Title: Retrotransposon Gag like 8C (RTL8C), Chlorocebus sabaeus [A0A0D9SA13]

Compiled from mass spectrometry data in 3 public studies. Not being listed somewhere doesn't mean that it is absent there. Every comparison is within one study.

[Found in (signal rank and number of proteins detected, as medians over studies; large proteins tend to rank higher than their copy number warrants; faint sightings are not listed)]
- COS-7 cells	#2700 of 7900 (1 study)
- Vero E6 cells	#2300 of 5100 (2 studies, 2000 to 2600)
- Vero E6 cells (Chlorocebus sabaeus with Severe acute respiratory syndrome coronavirus 2)	#2700 of 5200 (2 studies, 2200 to 3200)

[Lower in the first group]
- Vero E6 African green monkey kidney cells; SARS-CoV-2 infection (24 h) vs mock: 1.7-fold (n=3)